# Slc39a6, Zinc transporter ZIP6 in Mus musculus

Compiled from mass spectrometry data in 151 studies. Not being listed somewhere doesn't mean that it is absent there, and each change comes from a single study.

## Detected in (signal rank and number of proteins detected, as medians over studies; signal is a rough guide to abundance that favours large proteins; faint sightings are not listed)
cerebrospinal fluid — no. 690 of 1900 (3 studies, 420 to 730)
MIN6 cells — no. 1700 of 8300 (1 study)
podocytes — no. 1900 of 7400 (1 study)
spinal cord stem cell cultures — no. 2100 of 7700 (1 study)
full-grown oocytes — no. 1600 of 4200 (1 study)
Neuro-2a cells — no. 2200 of 7200 (2 studies, 1700 to 2700)
mini-oocytes — no. 2400 of 6000 (1 study)
hypothalamus — no. 2500 of 6300 (5 studies, 1800 to 2700)
cortical neurons — no. 2600 of 6900 (3 studies, 2000 to 2800)
cerebral cortex — no. 2700 of 6300 (11 studies, middle half 2200 to 3800)
RAW264.7 cells — no. 1800 of 2800 (1 study)
primary neurons — no. 3300 of 9200 (1 study)
GT1-7 cells — no. 2100 of 3700 (1 study)
cultured hippocampal neurons — no. 2300 of 4400 (1 study)
brain — no. 2900 of 6800 (18 studies, middle half 2700 to 3500)
cortico-hippocampal neurons — no. 2200 of 3800 (1 study)
cerebellum — no. 2900 of 6600 (5 studies, 2600 to 3600)
hippocampus — no. 2900 of 5800 (19 studies, middle half 2500 to 3900)
hippocampal neurons — no. 3300 of 7300 (2 studies, 3000 to 3600)
T-cell blasts — no. 2500 of 4100 (1 study)
striatum — no. 3400 of 7200 (4 studies, 1700 to 3900)
thalamus — no. 3800 of 8800 (1 study)
round spermatids — no. 3400 of 7000 (1 study)
testis — no. 3800 of 8400 (3 studies, 3600 to 6600)
hepatoma cells — no. 3800 of 8600 (1 study)
embryo head — no. 3700 of 7400 (1 study)
tenocytes — no. 3400 of 6200 (1 study)
prefrontal cortex — no. 3100 of 5100 (3 studies, 2900 to 4100)
immortalized bone marrow-derived macrophages — no. 3100 of 5100 (1 study)
bone marrow-derived macrophages — no. 4200 of 7800 (1 study)
cortex — no. 3900 of 6700 (1 study)
retina — no. 4100 of 7300 (3 studies, 1700 to 4800)
embryonic fibroblasts — no. 4000 of 6800 (10 studies, middle half 3500 to 4200)
CD8+ T cells — no. 4300 of 7700 (3 studies, 3600 to 5300)
fibroblasts — no. 4400 of 7900 (1 study)
liver — no. 5100 of 11000 (1 study)
nucleus accumbens — no. 3600 of 5400 (1 study)
NIH-3T3 cells — no. 4200 of 6800 (1 study)
IMG microglial cells — no. 4500 of 7700 (2 studies, 3600 to 5400)
lung fibroblasts — no. 4300 of 7100 (1 study)
pancreatic cancer cells — no. 4400 of 7100 (1 study)
ML-1 cells — no. 4400 of 7000 (1 study)
ovary — no. 4700 of 7900 (1 study)
mast cells — no. 4300 of 6600 (1 study)
T cells — no. 4700 of 7400 (1 study)
hematopoietic progenitor cells — no. 4400 of 6600 (1 study)
BV-2 cells — no. 4900 of 8100 (1 study)
anterior presomitic mesoderm — no. 4800 of 7500 (1 study)
kidney glomerulus — no. 5300 of 8800 (1 study)
posterior presomitic mesoderm — no. 4900 of 7400 (1 study)
B16-F10 cells — no. 5000 of 7400 (1 study)
blood progenitor cells — no. 5400 of 8300 (1 study)
kidney — no. 5400 of 8200 (3 studies, 3500 to 5700)
somites — no. 5200 of 7500 (1 study)
lung — no. 5700 of 8800 (2 studies, 5400 to 5900)

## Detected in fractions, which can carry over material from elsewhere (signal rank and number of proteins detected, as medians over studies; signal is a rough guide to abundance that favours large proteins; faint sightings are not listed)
embryonic fibroblasts, cell surface — no. 74 of 570 (1 study)
M1 myeloid leukemia cells, cell surface — no. 200 of 800 (1 study)
cytotoxic T cells, extracellular vesicles — no. 400 of 1500 (1 study)
T-cell blasts, T-cell immunological synaptosomes — no. 830 of 3300 (1 study)
E0771 LM2 cells, plasma membrane — no. 840 of 3300 (1 study)
MH-S cells, extracellular vesicles — no. 1000 of 4300 (1 study)
brain endothelial cells, extracellular vesicles — no. 1200 of 4900 (1 study)
cortical neuron neurites, neurites — no. 1200 of 4500 (1 study)

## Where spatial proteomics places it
plasma membrane — cortical neurons, kidney, E14TG2a cells

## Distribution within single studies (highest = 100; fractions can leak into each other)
brain 100, liver 35, kidney 32
dorsal spinal cord 100, paw skin 41, dorsal root ganglion 34
fractions of neural stem cells: nucleus 100, whole 69, cytosol 38
striatum 100, tectum 99, septum 94, hippocampus 90, down to cerebellum 39
fractions of 4T1 cells: small extracellular vesicles 100, 2800 g pellet 45, large extracellular vesicles 39, motile vesicles 38, down to blebbisomes 12

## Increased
activated vs naive, in primary B cells from mouse lymph nodes: quantified only in Activated control (n=3)
T-cadherin siRNA vs control siRNA, in C2C12 mouse myotubes: 1.5× (n=4)
CD3/CD28 activation for 24 h vs non-stimulated, empty vector, in primary CD4+ T cells from mice transduced with an empty vector: 1.5× (n=4)
CD3/CD28 activation for 48 h vs non-stimulated, empty vector, in primary CD4+ T cells from mice transduced with an empty vector: 2.1× (n=4)
CD3/CD28 stimulation for 48 h vs not stimulated, Foxk1 knockout, in CD8+ T cells from wild-type mice: 2.6× (n=4)
LB100 vs control shRNA without drug, both after 3 h telomere uncapping at 37 °C, in TRF2ts Trf2-/-;p53-/- mouse embryonic fibroblasts: 1.6× (n=3)
IL-4 vs untreated, in cultured primary mouse mast cells: 1.6× (n=4)
IgE and IL-4 vs untreated, in cultured primary mouse mast cells: 1.8× (n=4)
zygotene vs leptotene spermatocytes, in sorted male germ cells from mouse testis: 2.3× (n=3)

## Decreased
trametinib plus nintedanib (3 days) vs untreated, in secreted proteins in concentrated culture supernatant of mouse 9091 pancreatic cancer cells: 5.9× (n=3)
trametinib plus nintedanib (7 days) vs untreated, in secreted proteins in concentrated culture supernatant of mouse 9091 pancreatic cancer cells: 3.6× (n=3)
Myc knockout vs control, in splenic follicular B cells from mice, sorted and activated in culture with anti-IgM and IL-4 for 24 h: 2.3× (n=3)
18 months vs 3 months of age, A30P transgenic, in cerebrospinal fluid of mice: 1.6× (n=6)
Usp30 knockout vs wild type, IL-2 maintained, in in vitro activated cytotoxic T lymphocytes from mouse, maintained in IL-2: 1.6× (n=4)
Usp30 knockout vs wild type, both restimulated with anti-CD3 for 4.5 h, in in vitro activated cytotoxic T lymphocytes from mouse, maintained in IL-2: 1.5× (n=4)
day 3 vs day 0 of reprogramming, CYLD-deficient, in mouse embryonic fibroblasts and early iPSC colonies during reprogramming with Yamanaka factors: 1.6× (n=3)
Slc6a6 (TauT) knockout vs wild type, in Lin-negative leukemia stem cells sorted from spleens of leukemic mice: 1.6× (n=5)
32 °C vs 37 °C, both in 350 mOsm/l medium, in quiescent primary lung fibroblasts from mice, grown to confluence in culture: 1.3× (n=2)
IgE and IL-33 vs untreated, in cultured primary mouse mast cells: 1.7× (n=4)
tirapazamine-resistant subline (kept in 5 µM tirapazamine) vs parental line, in mouse MH22a hepatoma cells: 1.7× (n=3)
4F mini-oocytes (day 21) vs in vivo fully grown oocytes, in oocyte-like cells (mini-oocytes) induced in culture from mouse embryonic stem cells vs fully grown oocytes collected from ovaries of mice: 1.9× (n=3)
8F mini-oocytes (day 21) vs in vivo fully grown oocytes, in oocyte-like cells (mini-oocytes) induced in culture from mouse embryonic stem cells vs fully grown oocytes collected from ovaries of mice: 2.5× (n=3)
BB94 vs DMSO, in conditioned medium of cultured pancreatic cancer cells derived from KPCP mouse tumors: quantified only in DMSO (n=3)

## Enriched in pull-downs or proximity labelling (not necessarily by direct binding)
TH-Cre;Rosa26-TurboID biotinylated-protein pull-down vs wild-type without TurboID, in streptavidin pull-downs from brainstem of adult mice: quantified only in TurboID mice (n=3)
NRXN1 BioID pull-down vs luciferase BioID control, in BioID streptavidin pull-downs from cultured mouse cortical neurons: 3.3× (n=3)
anti-IgLON5 antibody-induced IgLON5 cluster proximity labeling vs control IgG labeling, in primary hippocampal neurons from wild-type neonatal mice cultured to DIV12, biotinylated by antibody-guided proximity labeling: 4× (n=4)
hydroxylamine-treated vs no-hydroxylamine control, untreated cells, in acyl-biotin exchange pull-downs from immortalized mouse bone marrow-derived macrophages: quantified only in untreated HA+ (n=3)

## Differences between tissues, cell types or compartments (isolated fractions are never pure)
MoVes vs small EVs, in extracellular vesicles from mouse 4T1 breast cancer cells: 2.2× lower (n=3)
brain capillary fraction vs whole brain lysate, in Mus musculus: 1.5× lower (n=4)
cerebellum vs frontal cortex, in Mus musculus: 2.3× lower (n=8)
dorsal spinal cord vs dorsal root ganglia, in Mus musculus: 3× higher (n=6)
kidney vs brain, in Mus musculus: 3.2× lower (n=2)
liver vs brain, in Mus musculus: 2.8× lower (n=2)
nucleus vs cytosol, in mouse neural stem cells: 2.6× higher (n=4)
TIS vs parental cell lysate, in Mus musculus T-cell blasts: 54× higher (n=3)
exosomes vs parental cell lysate, in Mus musculus T-cell blasts: 6× higher (n=3)
TIS vs parental cell lysate, in Mus musculus T-cell blasts: 20× higher (n=3)
exosomes vs parental cell lysate, in Mus musculus T-cell blasts: 7.4× higher (n=3)

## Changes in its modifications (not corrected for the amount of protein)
S476 phosphorylation (Q8C145): Ybx1 shRNA knockdown vs non-targeting shRNA, in mouse Ba/F3 pro-B cells expressing JAK2 V617F: quantified only in shNT control (n=4)
S488 phosphorylation (Q8C145): ruxolitinib and EPO vs EPO alone, wild-type JAK2, in mouse Ba/F3 pro-B cells expressing JAK2: 1.7× lower (n=4)
S488 phosphorylation (Q8C145): Ybx1 shRNA knockdown vs non-targeting shRNA, in mouse Ba/F3 pro-B cells expressing JAK2 V617F: 1.7× lower (n=4)
S488 phosphorylation (Q8C145): 32 °C vs 37 °C, both in 350 mOsm/l medium, in quiescent primary lung fibroblasts from mice, grown to confluence in culture: 3× lower (n=2)
S502 phosphorylation (Q8C145): HBSS starvation (1 h) vs fed DMEM, in ULK1-re-expressing cells, in ULK1/ULK2 double knockout mouse embryonic fibroblasts: 1.6× lower (n=5)
S502 phosphorylation (Q8C145): 32 °C vs 37 °C, both in 350 mOsm/l medium, in quiescent primary lung fibroblasts from mice, grown to confluence in culture: 1.5× lower (n=2)